# Small proline-rich protein 2A (SPRR2A) in Homo sapiens

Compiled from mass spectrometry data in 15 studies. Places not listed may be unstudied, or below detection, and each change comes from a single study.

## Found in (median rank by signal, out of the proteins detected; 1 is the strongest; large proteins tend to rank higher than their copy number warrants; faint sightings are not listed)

* head and neck squamous cell carcinoma tumor	rank 210 of 9200 (1 study)
* gingival crevicular fluid	rank 120 of 880 (1 study)
* tumor interstitial fluid	rank 250 of 2200 (1 study)
* esophagus	rank 290 of 2100 (3 studies, 160 to 700)
* saliva	rank 190 of 780 (4 studies, 76 to 400)
* saliva (microbial community with Homo sapiens)	rank 300 of 1100 (1 study)
* dental plaque (microbial community with Homo sapiens)	rank 690 of 2500 (1 study)
* anus	rank 1000 of 2600 (1 study)
* stratum corneum	rank 1500 of 3500 (1 study)
* oral squamous cell carcinoma tissue	rank 1100 of 1700 (1 study)
* oral squamous cell carcinoma	rank 2000 of 4600 (1 study)

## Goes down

* active eosinophilic esophagitis vs controls without active disease [esophageal biopsies from people]: 4.5-fold (n=15)